## 50S ribosomal protein L10 (BT_2736) in Bacteroides thetaiotaomicron

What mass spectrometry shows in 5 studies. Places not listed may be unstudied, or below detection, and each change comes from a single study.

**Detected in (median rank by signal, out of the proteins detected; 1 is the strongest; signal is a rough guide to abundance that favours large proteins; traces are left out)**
cultured cells (Bacteroides thetaiotaomicron with Agathobacter rectalis) [#40 of 2000 (1 study)]
cultured cells [#120 of 1900 (4 studies, 20 to 320)]

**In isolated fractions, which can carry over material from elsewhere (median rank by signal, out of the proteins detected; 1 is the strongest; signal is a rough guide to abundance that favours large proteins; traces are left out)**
cultured cells, membranes [#190 of 3200 (1 study)]

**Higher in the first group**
soy protein vs glucose as sole carbon source, in Bacteroides thetaiotaomicron VPI-5482 cultures in minimal medium: 2.2× (n=3)

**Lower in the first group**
rokA deletion in ppGpp0 background vs ppGpp0 alone, in whole cells of Bacteroides thetaiotaomicron VPI-5482: 1.7× (n=6)